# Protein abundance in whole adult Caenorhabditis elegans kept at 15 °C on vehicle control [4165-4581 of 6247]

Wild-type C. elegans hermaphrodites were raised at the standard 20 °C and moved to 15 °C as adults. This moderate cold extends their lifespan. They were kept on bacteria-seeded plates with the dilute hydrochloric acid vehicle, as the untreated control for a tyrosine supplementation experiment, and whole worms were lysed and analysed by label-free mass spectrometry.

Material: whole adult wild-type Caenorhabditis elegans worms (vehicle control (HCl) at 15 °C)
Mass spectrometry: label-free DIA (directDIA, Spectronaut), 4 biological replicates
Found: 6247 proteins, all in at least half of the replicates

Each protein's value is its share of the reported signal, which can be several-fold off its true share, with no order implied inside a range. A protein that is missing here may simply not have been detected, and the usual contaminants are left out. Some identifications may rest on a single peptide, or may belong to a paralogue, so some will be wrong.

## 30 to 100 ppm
id	description
apc-2	Anaphase-promoting complex subunit 2
arch-1	Protein archease-like
arp-6	Actin-like protein C08B11.6
atg-18	Autophagy-related protein 18
B0041.2a	
B0303.11	Solute carrier family 12 protein B0303.11
B0334.11a	Chloride channel CLIC-like protein 1
B0432.10	Lant_dehydr_C domain-containing protein
B0495.5	Uncharacterized protein B0495.5
C01F6.5	Chromatin target of PRMT1 protein C-terminal domain-containing protein
C02F12.5	BPTI/Kunitz inhibitor domain-containing protein C02F12.5
C03E10.5	C-type lectin domain-containing protein
C05C10.2b	DNA2\/NAM7 helicase-like C-terminal domain-containing protein
C05E11.8a	
C07D10.5	PAP-associated domain-containing protein
C09H5.2a	Cation-transporting P-type ATPase N-terminal domain-containing protein
C13B7.6	
C13F10.4	HEAT repeat-containing protein 5B
C14B1.12	Spliceosome-associated protein CWC15 homolog
C14F5.4	Sidoreflexin
C15F1.1a	ShKT domain-containing protein
C17E4.6	Vacuolar protein sorting-associated protein 72 homolog
C17G1.2	
C18D11.3	Fcf2 domain-containing protein
C23H4.3	Carboxylesterase type B domain-containing protein
C27H6.9	Mitochondrial genome maintenance exonuclease 1
C30F12.2	
C32E8.5	FHA domain-containing protein
C33F10.14	Semialdehyde dehydrogenase NAD-binding domain-containing protein
C34G6.6a	
C35B1.4	Secreted protein
C35C5.8a	Saposin B-type domain-containing protein
C36B1.5	Pre-mRNA processing factor 4 (PRP4)-like domain-containing protein
C38C6.2a	Glycosyl hydrolase family 13 catalytic domain-containing protein
C46F11.4	RNA helicase
C46F4.2a	AMP-binding domain-containing protein
C49A9.5	
C49C8.5	Fibrinogen C-terminal domain-containing protein
C50D2.8a	Luc7-like protein 3
C50F4.6	Cold-shock protein
C53B4.3	Major facilitator superfamily (MFS) profile domain-containing protein
C55A6.6	DeHydrogenases, Short chain
C55B7.5	Unconventional prefoldin RPB5 interactor
C56A3.6a	EF-hand domain-containing protein
cdk-5	Cyclin-dependent-like kinase 5
cec-1	Chromo domain-containing protein cec-1
ced-2	Cell death abnormality protein 2
cgt-3	Ceramide glucosyltransferase 3
che-10	Rootletin
ckb-2	Choline kinase B2
clp-4	Calpain clp-4
crn-3	Exosome complex component 10 homolog
ctg-1	Protein ctg-1
cul-5	Cullin-5
D1007.7	CID domain-containing protein
D1086.8a	DUF19 domain-containing protein
D2024.2	Abhydrolase_3 domain-containing protein
D2030.3	Fanconi anemia group I protein
D2096.4a	UDP-glucuronate decarboxylase
ddl-1	WASH complex subunit homolog 3
dhhc-4	Zinc finger DHHC domain-containing protein 4
dom-3	Decapping nuclease dom-3
dpl-1	Transcription factor dpl-1
dpy-28	Condensin complex subunit 1
dsbn-1	Dysbindin protein homolog
enpp-1	Ectonucleotide pyrophosphatase/phosphodiesterase C27A7.1
ero-1	Endoplasmic reticulum oxidoreductin-1
etc-1	E3 ubiquitin-protein ligase etc-1
F01F1.10a	mannosyl-glycoprotein endo-beta-N-acetylglucosaminidase
F08F8.9a	
F08G5.6	CUB-like domain-containing protein
F10B5.2	Protein AAR2 homolog
F10G7.11	Transthyretin-like family protein
F10G8.9b	beta-ketoacyl-[acyl-carrier-protein] synthase I
F13H8.9	Aminotransferase class V domain-containing protein
F16D3.2	Tudor domain-containing protein
F17E5.2	Probable calcium-binding mitochondrial carrier F17E5.2
F18C12.3	Serum response factor-binding protein 1
F20G4.1	Neuroblastoma-amplified sequence
F21C10.8a	Prion-like-(Q\/N-rich)-domain-bearing protein
F21C10.9	N-acetyltransferase domain-containing protein
F22D6.5a	Serine\/threonine-protein kinase PRP4 homolog
F22F4.5	DUF4265 domain-containing protein
F25B3.1	EH domain-binding protein 1
F27C1.6	Small-subunit processome
F27D4.4	Zinc finger CCCH domain-containing protein 15 homolog
F29C4.7a	RRM domain-containing protein
F32A6.4a	Tetratricopeptide repeat protein 28
F32A7.4a	Methyltransferase-like protein 17, mitochondrial
F32E10.6	Chromo domain-containing protein
F33D11.12	Palmitoyltransferase
F33E11.2a	Mediator complex subunit 6
F36A2.2	DUS-like FMN-binding domain-containing protein
F38E11.1	SHSP domain-containing protein
F40F4.7	N-acetyltransferase domain-containing protein
F40G9.2	Cytochrome c oxidase copper chaperone
F42A9.6b	Transmembrane protein
F42G9.5a	Aldehyde dehydrogenase domain-containing protein
F43E2.4	ABC-type antigen peptide transporter
F43G9.4	PWWP domain-containing protein
F44B9.2	Uncharacterized protein F44B9.2
F44G4.3	
F45E4.8	
F46B6.3a	UPF3 domain-containing protein
F46H6.2a	Diacylglycerol kinase
F48F7.4	PCI domain-containing protein
F52G2.2a	RSD-2 domain-containing protein
F53H1.4a	PHD-type domain-containing protein
F54E7.9	N-acetyltransferase domain-containing protein
F54F2.9	Uncharacterized protein F54F2.9
F55A11.1	EF-hand domain-containing protein
F55D12.2a	CRAL-TRIO domain-containing protein
F55G11.5a	CUB-like domain-containing protein
F56C9.10b	BCAS3 domain-containing protein
F56C9.6a	ZM domain-containing protein
F58B3.4	NUC153 domain-containing protein
F58B3.6	Interferon-related developmental regulator N-terminal domain-containing protein
F59A2.6a	GRIP domain-containing protein
F59A3.1	Peptidase M14 carboxypeptidase A domain-containing protein
F59A3.12	MIF4G domain-containing protein
F59A6.6a	Ribonuclease H1 N-terminal domain-containing protein
gba-3	Putative glucosylceramidase 3
gei-17	E3 SUMO-protein ligase gei-17
glna-2	Putative glutaminase 2
gls-1	Germline survival defective-1
gpb-2	Guanine nucleotide-binding protein subunit beta-2
H02I12.5	
H04M03.3	DeHydrogenases, Short chain
H06I04.6b	CX domain-containing protein
H27M09.1	RNA helicase
H37N21.1	Protein kinase domain-containing protein
hmg-1.2	High mobility group protein 1.2
hmp-1	Alpha-catenin-like protein hmp-1
hmr-1	Cadherin-related hmr-1
ipla-2	Intracellular phospholipase A2
K01C8.6	39S ribosomal protein L10, mitochondrial
K02E10.2a	Protein HID1
K04C1.4	EF-hand domain-containing protein
K07C5.3	PARP-type domain-containing protein
K08B4.3	glucuronosyltransferase
K10H10.1	Major facilitator superfamily (MFS) profile domain-containing protein
K11D9.3	Major facilitator superfamily (MFS) profile domain-containing protein
let-502	Rho-associated protein kinase let-502
lin-23	F-box/WD repeat-containing protein lin-23
lrp-1	Low-density lipoprotein receptor-related protein
lsy-27	Zinc finger protein lsy-27
M01E11.2	Beta-catenin-like protein 1 N-terminal domain-containing protein
M79.2	Phospholipid\/glycerol acyltransferase domain-containing protein
mdt-18	Mediator of RNA polymerase II transcription subunit 18
mdt-30	Glutamine/asparagine-rich protein mdt-30
mei-1	Meiotic spindle formation protein mei-1
mfap-1	Microfibrillar-associated protein 1
mig-18	Abnormal cell migration protein 18
mog-4	Probable pre-mRNA-splicing factor ATP-dependent RNA helicase mog-4
mre-11	Double-strand break repair protein mre-11
nas-20	Zinc metalloproteinase nas-20
nsun-4	5-cytosine rRNA methyltransferase nsun-4
oaz-1	Ornithine decarboxylase antizyme
parp-2	Poly [ADP-ribose] polymerase 2
pelo-1	Protein pelota homolog
pept-2	Peptide transporter family 2
pfs-2	pre-mRNA 3' end processing protein pfs-2
pid-4	Protein pid-4
pro-1	Pre-rRNA-processing protein pro-1
puf-7/puf-6	Pumilio domain-containing protein 7
pxn-1	Peroxidasin homolog pxn-1
R02D3.3a	BSD domain-containing protein
R02F2.4	Chitin-binding type-2 domain-containing protein
R05D11.9	Sphingomyelin phosphodiesterase 4
R05G6.8	Phosphoinositide phospholipase C
R05H10.2	RRM domain-containing protein
R06A10.2a	Guanine nucleotide-binding protein G(S) subunit alpha
R07B5.5	G-protein coupled receptors family 1 profile domain-containing protein
R07H5.4	
R13D7.7	Glutathione transferase
R186.8	39S ribosomal protein L33, mitochondrial
R90.2	Transthyretin-like family protein
rad-50	DNA repair protein rad-50
rha-1	ATP-dependent RNA helicase A
ric-8	Chaperone ric-8
rnf-113	Probable E3 ubiquitin-protein ligase rnf113
rpb-6	Probable DNA-directed RNA polymerases I, II, and III subunit RPABC2
sahd-1	Deoxynucleoside triphosphate triphosphohydrolase sahd-1
set-9	Histone-lysine N-methyltransferase set-9
smc-5	Structural maintenance of chromosomes protein 5
soc-2	Leucine-rich repeat protein soc-2
sorb-1	Sorbin and SH3 domain-containing protein 1 homolog
spot-1	Putative methyltransferase spot-1
sqv-2	Beta-1,3-galactosyltransferase sqv-2
syf-2	Pre-mRNA-splicing factor syf-2
T03G11.4	alpha-1,2-Mannosidase
T07F12.2	PA domain-containing protein
T08A9.1	Autophagy-related protein 11 C-terminal domain-containing protein
T08B1.1b	Major facilitator superfamily (MFS) profile domain-containing protein
T10B11.3	RRM domain-containing protein
T10C6.6a	Major facilitator superfamily (MFS) profile domain-containing protein
T12D8.9a	Protein PFC0760c-like
T12G3.7	Trans-Golgi network integral membrane protein 2
T13G4.4	Hcy-binding domain-containing protein
taf-2	Transcription initiation factor TFIID subunit 2
taf-9	Transcription initiation factor TFIID subunit 9
tatn-1	Tyrosine aminotransferase
tdpo-1	Probable tyrosyl-DNA phosphodiesterase
trxr-2	Probable glutathione reductase 2
ttn-1	Titin homolog
ubr-1	E3 ubiquitin-protein ligase ubr-1
ubxn-3	UBX domain-containing protein 3
ubxn-4	UBX domain-containing protein 4
ugt-60	Putative UDP-glucuronosyltransferase ugt-60
unc-64	Syntaxin-1A homolog
W03G9.8	
W07E11.1b	glutamate synthase (NADH)
W07G4.3	Protein kinase domain-containing protein
W09C3.4	Probable DNA-directed RNA polymerase III subunit RPC6
W10G11.16a	
Y106G6H.8	Transmembrane protein 256 homolog
Y110A7A.18	Piwi domain-containing protein
Y111B2A.3	Helicase sen1
Y111B2A.4a	GRIP domain-containing protein
Y111B2A.8a	CBS domain-containing protein
Y119D3B.17	K Homology domain-containing protein
Y37H2A.14	Transmembrane protein
Y39A3CL.1a	Minor tail protein
Y39B6A.38	
Y41E3.1a	Sulfatase domain-containing protein
Y45F10A.3a	Alpha\/beta hydrolase fold-3 domain-containing protein
Y47A7.2	Venom polypeptide
Y47D3A.29	DNA polymerase
Y47G6A.15	DUF148 domain-containing protein
Y47G6A.2	Innexin
Y48A6B.13f	Protein lilliputian
Y48G8AL.13a	TLC domain-containing protein
Y49A3A.3	tRNA:m(4)X modification enzyme TRM13
Y49F6B.2	Fcf2 pre-rRNA processing C-terminal domain-containing protein
Y50D4C.1a	WH1 domain-containing protein
Y50D7A.2	General transcription and DNA repair factor IIH helicase subunit XPD
Y50D7A.3a	phosphorylase kinase
Y50E8A.3	Ig-like domain-containing protein
Y53F4B.15	Zinc finger C2HC5-type domain-containing protein
Y54F10AL.1a	GDT1 family protein
Y57A10A.27	Armadillo repeat-containing protein 4
Y65B4A.1	RRM domain-containing protein
Y66H1A.6a	Myosin motor domain-containing protein
Y67H2A.1	Cleavage and polyadenylation specificity factor subunit 3
Y71F9AR.4	BON domain-containing protein
Y71H2B.4	Lipoprotein
Y71H2B.7	
Y76A2A.2a	P-type Cu(+) transporter
Y7A9A.1	Gamma-glutamyltranspeptidase 1
Y82E9BR.19	F-box domain-containing protein
Y92H12A.5b	DUF2428 domain-containing protein
Y94H6A.3	
ZK1320.2	Uncharacterized protein ZK1320.2
ZK270.1	SSD domain-containing protein
ZK524.3a	leucine--tRNA ligase
ZK795.1	Kinase
ZK858.7	tRNA (adenine(58)-N(1))-methyltransferase non-catalytic subunit TRM6
ZK896.5	CUB-like domain-containing protein

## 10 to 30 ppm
gene_or_accession	protein
add-2	Adducin-related protein 2
AH9.3	Uncharacterized protein AH9.3
ape-1	Apoptotic enhancer 1 protein
arx-5	Probable actin-related protein 2/3 complex subunit 3
asp-17	Aspartic protease 17
B0001.7a	Movement protein
B0205.13	NADH dehydrogenase [ubiquinone] 1 alpha subcomplex subunit 1
brap-2	BRCA1-associated protein homolog 2
C02C6.3a	LRRCT domain-containing protein
C05D9.3	Uncharacterized integrin beta-like protein C05D9.3
C05D9.9b	TransThyretin-Related family domain
C09D4.2	DUF4773 domain-containing protein
C14B9.8	Probable phosphorylase b kinase regulatory subunit alpha
C14C11.6	
C15H9.8a	Peroxisomal assembly protein PEX3
C16A11.2a	Coiled-coil domain-containing protein 93
C16C2.4a	BSD domain-containing protein
C17E7.9b	
C23H3.3b	K Homology domain-containing protein
C24H11.6	Peptidase S26 domain-containing protein
C25A11.2	BTB domain-containing protein
C25H3.14	Thioesterase domain-containing protein
C26F1.3	Uncharacterized protein C26F1.3
C29H12.1	arginine--tRNA ligase
C33H5.8	RNA-polymerase II-associated protein 3-like C-terminal domain-containing protein
C34E11.1	ENTH domain-containing protein
C39H7.4	MARVEL domain-containing protein
C46C11.2	
cacn-1	Splicing factor Cactin
ccdc-55	Nuclear speckle splicing regulatory protein 1 homolog
cdk-12	Cyclin-dependent kinase 12
ced-7	ABC transporter ced-7
cogc-6	Conserved oligomeric Golgi complex subunit 6
cyn-4	Peptidyl-prolyl cis-trans isomerase 4
daao-1	D-amino-acid oxidase
DC2.5a	DeHydrogenases, Short chain
dcap-2	m7GpppN-mRNA hydrolase dcap-2
dcp-66	Transcription factor dcp-66
dcr-1	Endoribonuclease dcr-1
dlc-2	Probable dynein light chain 2, cytoplasmic
E03G2.2	ABC transmembrane type-1 domain-containing protein
egg-5	Inactive protein-tyrosine phosphatase egg-5
elli-1	Enlarged germline granules protein 1
F01F1.15	DUF3456 domain-containing protein
F09F7.3	DNA-directed RNA polymerase subunit beta
F12F6.1	BEN domain-containing protein
F13B9.1a	Protein transport protein sec16
F13E6.5	Phosphatidic acid phosphatase type 2\/haloperoxidase domain-containing protein
F13H8.11	Lipase_GDSL domain-containing protein
F21A3.3	EGF-like domain-containing protein
F25H8.2	H\/ACA ribonucleoprotein complex non-core subunit NAF1
F26A3.3	RNA-directed RNA polymerase
F26G5.1a	Protein TALPID3
F28C6.6	Suppressor of forked domain-containing protein
F35F10.1	PAW domain-containing protein
F42C5.10	
F43D2.1	Cyclin-like domain-containing protein
F43G9.12a	GCF C-terminal domain-containing protein
F44E2.6	Probable methionine-R-sulfoxide reductase B
F54E12.2	Transcription termination factor 2
F57B10.9	Inheritance of peroxisomes protein 1
F58B3.7	Splicing factor 45
fbf-2	Fem-3 mRNA-binding factor 2
gld-2	Poly(A) RNA polymerase gld-2
H20E11.1a	CUB-like domain-containing protein
H20J04.4b	RNA helicase
H41C03.3	
hda-6	Histone deacetylase 6
hmg-4	FACT complex subunit SSRP1-A
K02B12.3	WD_REPEATS_REGION domain-containing protein
K02F3.12	Putative ATP-dependent DNA helicase Q1
K04F10.7	Protein FAM76A
K07E1.1	Probable inactive acireductone dioxygenase 2
K08C7.1	MFS domain-containing protein
K08C7.2	Flavin-containing monooxygenase
K08E3.6	Rac GTPase-activating protein 1
K09E9.2	Endoplasmic reticulum-Golgi intermediate compartment protein 3
kle-2	Condensin-2 complex subunit kle-2
let-2	Collagen alpha-2(IV) chain
M01D7.2a	Secretory carrier-associated membrane protein
M01E5.3a	RNase NYN domain-containing protein
M02B7.4a	UDP-N-acetylglucosamine transferase subunit ALG14 homolog
M199.4	
M28.6	Beta-lactamase-related domain-containing protein
mdt-28	Coiled-coil domain-containing protein mdt-28
micu-1	Calcium uptake protein 1 homolog, mitochondrial
mig-14	Protein wntless homolog
mig-15	Serine/threonine-protein kinase mig-15
mnr-1	Menorin
moag-4	Modifier of protein aggregation 4
morc-1	ATPase morc-1
mtm-6	Phosphatidylinositol-3,5-bisphosphate 3-phosphatase MTMR6
nhl-1	RING finger protein nhl-1
nra-1	Nicotinic receptor-associated protein 1
nsy-1	Mitogen-activated protein kinase kinase kinase nsy-1
ost-1	SPARC
par-1	Serine/threonine-protein kinase par-1
parp-1	Poly [ADP-ribose] polymerase 1
patr-1	Protein PAT1 homolog 1
pde-6	Probable 3',5'-cyclic phosphodiesterase pde-6
pfkb-1.2	6-phosphofructo-2-kinase/fructose-2,6-bisphosphatase
pho-5	Putative acid phosphatase 5
pid-2	Protein pid-2
popl-1	Ribonucleases P/MRP protein subunit popl-1
pot-2	Protection of telomeres homolog 2
R05F9.1b	BTB domain-containing protein
R07E5.7	
R119.7a	RRM domain-containing protein
R12C12.6a	Transmembrane protein 9
R186.7	Pinin\/SDK\/MemA protein domain-containing protein
sem-5	Sex muscle abnormal protein 5
shc-1	SHC-transforming protein homolog 1
sid-3	Tyrosine-protein kinase sid-3
smg-8	Nonsense-mediated mRNA decay factor SMG8
sup-17	Disintegrin and metalloproteinase domain-containing protein 10 homolog
T02B5.3	Carboxylic ester hydrolase
T03F1.9	
T04D3.1	NTF2 domain-containing protein
T04F8.8	Translation initiation factor IF-2
T09A5.5	Uncharacterized protein T09A5.5
T10B5.8	NADH:flavin oxidoreductase\/NADH oxidase N-terminal domain-containing protein
T11B7.4b	PDZ and LIM domain protein Zasp
T12A2.1	Probable imidazolonepropionase
T20F10.2a	
T22C8.8	Transmembrane protein 47
T23B12.4	Protein MAK10 homolog
T23E7.2i	Aggrecan core protein
T23G5.2	CRAL-TRIO domain-containing protein T23G5.2
T27F6.5a	proline--tRNA ligase
T28F2.3	Carbonic anhydrase
tgt-2	Queuine tRNA-ribosyltransferase accessory subunit 2
trd-1	Tetratricopeptide repeat-containing protein trd-1
tut-2	Cytoplasmic tRNA 2-thiolation protein 2
vps-39	Vacuolar protein sorting-associated protein 39 homolog
vrk-1	Serine/threonine-protein kinase VRK1
W02F12.3	
W03C9.5	
W10D9.3a	LRAT domain-containing protein
W10G11.2	DUF19 domain-containing protein
wwp-1	E3 ubiquitin-protein ligase wwp-1
Y113G7A.8b	NADPH-dependent diflavin oxidoreductase 1
Y17G7B.18	Probable RNA methyltransferase Y17G7B.18
Y18H1A.4	Histidine phosphatase family protein
Y37D8A.21	RRM domain-containing protein
Y39A3CR.1a	Gem-associated protein 2
Y39B6A.42	
Y41D4B.11a	DUF1014-domain-containing protein
Y48B6A.6a	EF-hand domain-containing protein
Y48G9A.9a	Protein-tyrosine phosphatase
Y49E10.4	protein disulfide-isomerase
Y52B11A.3a	cytochrome-b5 reductase
Y53C12B.3a	Nanos-type domain-containing protein
Y57A10A.25	CAF1 family ribonuclease
Y69H2.7a	ATP-dependent DNA helicase
ZC434.4	Ribosomal RNA-processing protein 7 homolog
ZK1086.1b	PH domain-containing protein
ZK1248.19	Beta-catenin-interacting ICAT domain-containing protein
ZK792.1a	Acid phosphatase-like protein 2
ZK858.6a	Transmembrane 9 superfamily member